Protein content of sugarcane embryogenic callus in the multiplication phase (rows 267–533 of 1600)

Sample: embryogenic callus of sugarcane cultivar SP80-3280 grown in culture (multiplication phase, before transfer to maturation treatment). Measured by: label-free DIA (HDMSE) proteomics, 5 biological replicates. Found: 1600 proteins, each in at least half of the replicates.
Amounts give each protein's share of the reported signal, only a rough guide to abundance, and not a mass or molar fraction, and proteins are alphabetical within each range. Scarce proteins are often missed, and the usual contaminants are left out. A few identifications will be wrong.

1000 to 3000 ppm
gene or accession	name
Sspon.01G0003390-1A	late embryogenesis abundant protein D-34
Sspon.02G0040450-2D	prohibitin-1, mitochondrial-like
Sspon.06G0002460-1A	70 kDa peptidyl-prolyl isomerase

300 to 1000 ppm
gene or accession	description
Sspon.01G0000160-1A	GroES-like zinc-binding alcohol dehydrogenase family protein
Sspon.01G0001680-1A	ADP,ATP carrier protein 1, mitochondrial
Sspon.01G0002980-1A	cell division cycle protein 48 homolog
Sspon.01G0003170-3C	phosphoserine aminotransferase 1, chloroplastic-like
Sspon.01G0003390-2B	late embryogenesis abundant protein D-34
Sspon.01G0003890-2B	embryonic protein DC-8
Sspon.01G0006110-1A	probable mitochondrial-processing peptidase subunit beta, mitochondrial
Sspon.01G0006140-1A	26S proteasome regulatory subunit 6B homolog
Sspon.01G0006220-1A	ATP synthase subunit gamma mitochondrial
Sspon.01G0009630-1A	40S ribosomal protein S21
Sspon.01G0009760-4D	Nascent polypeptide-associated complex alpha subunit-like protein
Sspon.01G0010410-2P	chaperonin
Sspon.01G0014350-1P	probable histone H2AXb
Sspon.01G0014960-1A	eukaryotic translation initiation factor 3 subunit B
Sspon.01G0017210-1T	alanine aminotransferase 2
Sspon.01G0017210-2D	alanine aminotransferase 2
Sspon.01G0019080-1A	Chaperonin CPN60-2, mitochondrial
Sspon.01G0019710-1A	Basic transcription factor 3
Sspon.01G0020440-1A	Eukaryotic translation initiation factor 2 subunit alpha
Sspon.01G0021020-1A	low-temperature-induced 65 kDa protein
Sspon.01G0021230-1A	probable serine protease EDA2
Sspon.01G0022650-2B	lysine--tRNA ligase
Sspon.01G0022700-1A	60S ribosomal protein L10-3
Sspon.01G0023150-1A	UDP-glucose 6-dehydrogenase 2
Sspon.01G0023340-3C	protein Z
Sspon.01G0024610-1A	lactoylglutathione lyase
Sspon.01G0026860-1A	phosphoglucomutase, cytoplasmic 2
Sspon.01G0027630-2D	tubulin alpha-1 chain
Sspon.01G0028490-1A	60S ribosomal protein L13a-4
Sspon.01G0028910-1A	glucose-6-phosphate isomerase, cytosolic
Sspon.01G0031190-1A	leukotriene A-4 hydrolase homolog
Sspon.01G0032950-1A	elongation factor Tu, mitochondrial
Sspon.01G0033710-1A	ruBisCO large subunit-binding protein subunit alpha
Sspon.01G0034580-2D	60S ribosomal protein L5-1
Sspon.01G0038840-2D	imidazole glycerol phosphate synthase hisHF, chloroplastic
Sspon.01G0045230-2C	tubulin beta-3 chain
Sspon.01G0048510-1B	histone H1
Sspon.01G0048640-1B	40S ribosomal protein S18
Sspon.01G0049540-1P	eukaryotic translation initiation factor 5A-2
Sspon.01G0051030-1C	omega-amidase, chloroplastic
Sspon.01G0052050-1C	trifunctional UDP-glucose 4,6-dehydratase/UDP-4-keto-6-deoxy-D-glucose 3,5-epimerase/UDP-4-keto-L-rhamnose-reductase RHM1
Sspon.01G0052330-1C	pyruvate decarboxylase 2
Sspon.01G0052460-1C	40S ribosomal protein S7
Sspon.01G0053990-1C	26S proteasome non-ATPase regulatory subunit 13 homolog B-like
Sspon.02G0000500-2D	26S proteasome regulatory subunit 4 homolog
Sspon.02G0000790-1T	zinc finger BED domain-containing protein RICESLEEPER 2
Sspon.02G0001870-3C	Protein transport protein SEC31 homolog B
Sspon.02G0002320-1P	Proteasome subunit alpha type-3
Sspon.02G0002400-1A	11-beta-hydroxysteroid dehydrogenase 1B
Sspon.02G0004530-1A	succinate--CoA ligase
Sspon.02G0006700-2C	Reactive Intermediate Deaminase A, chloroplastic
Sspon.02G0007110-1A	ATP synthase subunit delta', mitochondrial
Sspon.02G0007270-1A	GTPase activating protein 1
Sspon.02G0008520-1A	60S ribosomal protein L14-1
Sspon.02G0008540-3C	Chitin elicitor-binding protein
Sspon.02G0011690-1A	eukaryotic translation initiation factor 3 subunit C
Sspon.02G0011960-4D	Heat shock protein 90-2
Sspon.02G0011980-1A	Heat shock protein Hsp90
Sspon.02G0013220-1T	alpha-amylase isozyme 3C
Sspon.02G0013900-1A	aldehyde dehydrogenase family 7 member A1
Sspon.02G0016020-1A	mitochondrial outer membrane protein porin 1
Sspon.02G0020240-4D	spermidine synthase 1
Sspon.02G0021530-2B	calreticulin
Sspon.02G0022460-2P	40S ribosomal protein S2-3
Sspon.02G0023380-1A	60S ribosomal protein L4-1
Sspon.02G0023390-1A	60S ribosomal protein L4-1
Sspon.02G0023790-2B	60S ribosomal protein L15
Sspon.02G0024200-2B	CSC1-like protein ERD4
Sspon.02G0026110-1A	probable pyridoxal 5'-phosphate synthase subunit PDX1.1
Sspon.02G0027210-1A	40S ribosomal protein S6
Sspon.02G0027500-1A	Glycine-rich RNA-binding protein 3 mitochondrial
Sspon.02G0028800-1A	ATP-citrate synthase alpha chain protein 3
Sspon.02G0028960-3C	translocon-associated protein beta (TRAPB) family protein
Sspon.02G0029050-2B	osmotin-like protein
Sspon.02G0031690-4D	methyl binding domain105
Sspon.02G0032270-2C	malate dehydrogenase, glyoxysomal
Sspon.02G0032500-3C	acetyl-CoA acetyltransferase, cytosolic 1
Sspon.02G0034650-1B	zeamatin-like protein
Sspon.02G0036140-1B	26S proteasome regulatory subunit 4 homolog
Sspon.02G0036590-1B	Cathepsin B-like protease 2
Sspon.02G0041640-1B	chromatin remodeling protein EBS
Sspon.02G0046580-2D	xylose isomerase
Sspon.02G0047360-2D	GDSL esterase/lipase
Sspon.02G0058670-1D	succinate dehydrogenase [ubiquinone] flavoprotein subunit, mitochondrial
Sspon.03G0000020-2B	Glucan endo-1,3-beta-glucosidase GII
Sspon.03G0000250-1A	60S ribosomal protein L13-2
Sspon.03G0001350-2B	Fructokinase-1
Sspon.03G0003870-1A	ubiquitin-conjugating enzyme E2-17 kDa isoform X1
Sspon.03G0004290-1A	phosphoglycerate kinase, chloroplastic
Sspon.03G0004720-1A	ubiquitin-like protein SMT3
Sspon.03G0004860-1A	ras-related protein RIC1
Sspon.03G0005760-1A	Pentatricopeptide repeat-containing protein
Sspon.03G0006750-2B	NADP-dependent malic enzyme
Sspon.03G0007150-2C	protein STICHEL-like 3
Sspon.03G0007410-1A	NADP-dependent malic enzyme
Sspon.03G0007520-2P	RGG repeats nuclear RNA binding protein A
Sspon.03G0008800-2B	65-kDa microtubule-associated protein 3
Sspon.03G0009390-1A	60S ribosomal protein L18a
Sspon.03G0010040-1P	isocitrate dehydrogenase
Sspon.03G0010040-2B	cytosolic isocitrate dehydrogenase
Sspon.03G0010130-1A	ketol-acid reductoisomerase, chloroplastic
Sspon.03G0010210-3C	malate dehydrogenase, mitochondrial
Sspon.03G0011500-1A	putative cytochrome c oxidase subunit 5b-like
Sspon.03G0013610-2B	peroxidase 72
Sspon.03G0013850-1P	protein usf
Sspon.03G0014490-1A	glyoxysomal fatty acid beta-oxidation multifunctional protein MFP-a
Sspon.03G0014960-1P	dihydrolipoyl dehydrogenase 1, mitochondrial
Sspon.03G0015020-1A	peroxidase 5-like
Sspon.03G0015020-3C	peroxidase 1
Sspon.03G0015030-2P	Peroxidase 1
Sspon.03G0015920-1A	Thiamine pyrophosphate enzyme, C-terminal TPP-binding
Sspon.03G0016950-2B	26S proteasome non-ATPase regulatory subunit 14 homolog
Sspon.03G0017970-1A	40S ribosomal protein S5
Sspon.03G0018250-4D	ricin B-like lectin R40G3
Sspon.03G0018970-1A	fructose-bisphosphate aldolase 3, chloroplastic
Sspon.03G0021880-2B	phospholipase D alpha 1
Sspon.03G0023790-1A	heme-binding protein 2
Sspon.03G0024450-3C	aspartate--tRNA ligase 2, cytoplasmic-like
Sspon.03G0025980-5P	cationic peroxidase SPC4-like
Sspon.03G0027260-1B	6-phosphogluconate dehydrogenase, decarboxylating 1
Sspon.03G0028290-1B	cysteine proteinase inhibitor 4-like
Sspon.03G0028290-2C	cysteine proteinase inhibitor 4-like
Sspon.03G0029220-1B	VAMP-like protein YKT61
Sspon.03G0029220-1P	VAMP-like protein YKT61
Sspon.03G0029970-1B	2,3-bisphosphoglycerate-independent phosphoglycerate mutase
Sspon.03G0030170-1B	proteasome subunit alpha type-3
Sspon.03G0032050-1B	seed maturation protein PM41
Sspon.03G0032440-1B	probable aldo-keto reductase 1
Sspon.03G0034420-2C	ATP-citrate synthase beta chain protein 1
Sspon.03G0039270-1C	putative ubiquitin
Sspon.03G0039930-1P	histone H2B.11
Sspon.03G0040220-1C	Protein RETICULATA-RELATED 3, chloroplastic
Sspon.04G0000870-1A	alcohol dehydrogenase class-3
Sspon.04G0000920-1A	glutathione reductase, cytosolic
Sspon.04G0001130-2C	proliferating cell nuclear antigen
Sspon.04G0001300-1A	26S proteasome regulatory subunit 6A homolog
Sspon.04G0001360-1A	pyrophosphate-energized vacuolar membrane proton pump
Sspon.04G0001610-2C	leucine aminopeptidase 2, chloroplastic
Sspon.04G0002660-1A	Mitochondrial phosphate carrier protein 3, mitochondrial
Sspon.04G0003910-1A	40S ribosomal protein S8-like
Sspon.04G0004930-2B	Ribose-phosphate pyrophosphokinase 4
Sspon.04G0005370-4D	ornithine carbamoyltransferase, chloroplastic
Sspon.04G0006260-1A	oil body-associated protein 1A
Sspon.04G0006710-1A	aquaporin PIP1-2
Sspon.04G0007750-1A	proteasome subunit alpha type-2
Sspon.04G0008080-1A	adenosine kinase 2
Sspon.04G0008080-1P	adenosine kinase 2
Sspon.04G0008080-2B	adenosine kinase 2
Sspon.04G0008180-1P	succinate--CoA ligase
Sspon.04G0008920-2B	26S proteasome non-ATPase regulatory subunit 6
Sspon.04G0009330-2B	glycerophosphodiester phosphodiesterase GDPDL3
Sspon.04G0009650-1A	prohibitin-3, mitochondrial
Sspon.04G0011250-2D	Peptidyl-prolyl cis-trans isomerase
Sspon.04G0012330-1A	importin beta-like SAD2
Sspon.04G0012410-2C	cysteine proteinase 1
Sspon.04G0012460-1A	co-chaperone protein SBA1
Sspon.04G0014130-2D	embryonic protein DC-8
Sspon.04G0014530-2B	60S ribosomal protein L10
Sspon.04G0014600-2B	Citrate synthase, glyoxysomal
Sspon.04G0015330-1A	26S proteasome regulatory subunit 8 homolog A
Sspon.04G0015600-2C	26S proteasome regulatory subunit S10B homolog B
Sspon.04G0016140-1P	peroxiredoxin-2E-1, chloroplastic
Sspon.04G0017180-1P	V-type proton ATPase catalytic subunit A
Sspon.04G0017250-4D	succinate-semialdehyde dehydrogenase, mitochondrial
Sspon.04G0018460-2C	26S proteasome non-ATPase regulatory subunit 2 homolog A
Sspon.04G0018470-1P	eukaryotic initiation factor 4A-3
Sspon.04G0018980-1A	probable ATP synthase 24 kDa subunit, mitochondrial
Sspon.04G0021090-1A	RuBisCO large subunit-binding protein subunit beta, chloroplastic
Sspon.04G0021790-1B	glutathione reductase, cytosolic
Sspon.04G0024940-2C	60S ribosomal protein L6
Sspon.04G0025040-1P	Prohibitin-3, mitochondrial
Sspon.04G0026340-1B	26S protease regulatory subunit 7A
Sspon.04G0029110-1B	proteasome subunit alpha type-1
Sspon.04G0033310-1C	FAM10 family protein
Sspon.04G0035560-1D	aldehyde dehydrogenase family 2 member B7, mitochondrial-like
Sspon.05G0001250-1A	protein DJ-1 homolog D
Sspon.05G0002290-2B	oryzain alpha chain
Sspon.05G0002580-1A	40S ribosomal protein S11
Sspon.05G0002870-2C	probable glutathione S-transferase GSTU1
Sspon.05G0003770-1A	60S ribosomal protein L7-3-like
Sspon.05G0005600-1A	phospholipid-hydroperoxide glutathione peroxidase
Sspon.05G0007380-1A	Grx_C2.2 - glutaredoxin subgroup I
Sspon.05G0007550-3C	Phosphoenolpyruvate carboxylase family protein
Sspon.05G0009180-1A	60S ribosomal protein L6
Sspon.05G0012190-2C	calnexin homolog
Sspon.05G0015540-1A	60S ribosomal protein L4-1
Sspon.05G0017040-1A	Chitinase 2
Sspon.05G0017460-1A	protein disulfide-isomerase
Sspon.05G0018670-1A	60S ribosomal protein L3
Sspon.05G0030370-1B	40S ribosomal protein S16
Sspon.05G0030670-1B	macrophage migration inhibitory factor homolog isoform X1
Sspon.05G0034560-1C	alcohol dehydrogenase 2
Sspon.05G0037440-1D	26S proteasome non-ATPase regulatory subunit 1 homolog A-like isoform X2
Sspon.05G0038670-1D	seed biotin-containing protein SBP65
Sspon.06G0000240-2B	eukaryotic translation initiation factor 6-2
Sspon.06G0000330-2B	14-3-3-like protein GF14-A
Sspon.06G0002660-3D	60S ribosomal protein L17
Sspon.06G0002990-2B	glycine--tRNA ligase, mitochondrial 1
Sspon.06G0003910-1P	proteasome subunit alpha type-7-B
Sspon.06G0003910-2B	proteasome subunit alpha type-7-A
Sspon.06G0004000-1A	26S proteasome non-ATPase regulatory subunit 3 homolog A
Sspon.06G0004380-1A	40S ribosomal protein S25-1
Sspon.06G0006110-1A	HMG-Y-related protein A
Sspon.06G0006290-3D	betaine aldehyde dehydrogenase
Sspon.06G0008900-1A	3-hydroxyacyl-[acyl-carrier-protein] dehydratase FabZ
Sspon.06G0009170-2B	26S proteasome non-ATPase regulatory subunit 8 homolog A
Sspon.06G0009570-2B	Obg-like ATPase 1
Sspon.06G0013710-1A	40S ribosomal protein S13
Sspon.06G0013850-2B	SKP1-like protein 1A
Sspon.06G0014650-1A	alpha-mannosidase At3g26720
Sspon.06G0014650-2C	probable alpha-mannosidase At5g13980 isoform X2
Sspon.06G0016650-1T	xylanase inhibitor protein 2-like
Sspon.06G0019020-3C	glucan endo-1,3-beta-glucosidase-like
Sspon.06G0020430-1B	Proline--tRNA ligase, cytoplasmic
Sspon.06G0021050-1B	40S ribosomal protein S15a
Sspon.06G0021350-1B	glutamate decarboxylase
Sspon.06G0021820-1B	aminopeptidase M1-B
Sspon.06G0027590-2C	basic 7S globulin
Sspon.06G0032610-1C	6-phosphogluconate dehydrogenase, decarboxylating 2, chloroplastic
Sspon.07G0000200-1A	V-type proton ATPase subunit C
Sspon.07G0000580-3C	DEAD-box ATP-dependent RNA helicase 15
Sspon.07G0000790-2C	Pseudouridine synthase family protein
Sspon.07G0003280-2B	mitochondrial outer membrane protein porin 2
Sspon.07G0003500-1A	non-classical arabinogalactan protein 31
Sspon.07G0004060-1A	chaperone protein ClpB1
Sspon.07G0005360-1A	60S ribosomal protein L30
Sspon.07G0005730-1A	40S ribosomal protein S26
Sspon.07G0006270-4D	heat shock 70 kDa protein
Sspon.07G0006500-1A	40S ribosomal protein S15a-1
Sspon.07G0006870-1A	60S acidic ribosomal protein P2B
Sspon.07G0007050-1A	Actin-1
Sspon.07G0007390-1A	patellin-3 isoform X2
Sspon.07G0007790-1A	guanosine nucleotide diphosphate dissociation inhibitor 2
Sspon.07G0012320-1A	phospholipase A1-II 7
Sspon.07G0012540-2B	importin subunit alpha-1b
Sspon.07G0012580-1A	60S ribosomal protein L18-3
Sspon.07G0013110-1T	glutathione S-transferase 4
Sspon.07G0013160-1A	sulfite oxidase
Sspon.07G0013660-2B	glucose and ribitol dehydrogenase homolog
Sspon.07G0016410-1A	Photosynthetic NDH subunit of lumenal location 5, chloroplastic
Sspon.07G0016910-2B	peroxidase 4-like
Sspon.07G0017060-2P	2-isopropylmalate synthase B
Sspon.07G0023190-1B	UPF0098 protein
Sspon.07G0027970-1B	Ubiquitin-activating enzyme E1 2
Sspon.07G0032980-1P	peroxidase 2
Sspon.07G0034100-1C	2-alkenal reductase (NADP(+)-dependent)-like
Sspon.07G0037760-2P	argininosuccinate synthase, chloroplastic
Sspon.08G0002100-2B	60S acidic ribosomal protein P3
Sspon.08G0002570-1T	probable xyloglucan endotransglucosylase/hydrolase protein 23
Sspon.08G0003190-4D	Oryzain alpha chain
Sspon.08G0003560-1A	40S ribosomal protein S14
Sspon.08G0008320-2B	reticulon-like protein B2
Sspon.08G0011360-2B	annexin D7
Sspon.08G0011400-1A	Protein EXORDIUM
Sspon.08G0011680-1A	peroxisomal multifunctional enzyme type 2
Sspon.08G0014730-1P	proteasome subunit beta type-5-A
Sspon.08G0014780-2D	Dehydrin family protein expressed
Sspon.08G0016040-1A	enolase 1
Sspon.08G0016220-1A	transketolase, chloroplastic
Sspon.08G0016530-2B	Serine/threonine-protein phosphatase 2A 65 kDa regulatory subunit A beta isoform
Sspon.08G0018850-2C	tubulin beta chain
Sspon.08G0020640-1P	phosphoenolpyruvate carboxylase
Sspon.08G0022510-2C	3-oxoacyl-[acyl-carrier-protein] synthase I, chloroplastic
Sspon.08G0024210-1B	6-phosphogluconate dehydrogenase, decarboxylating 1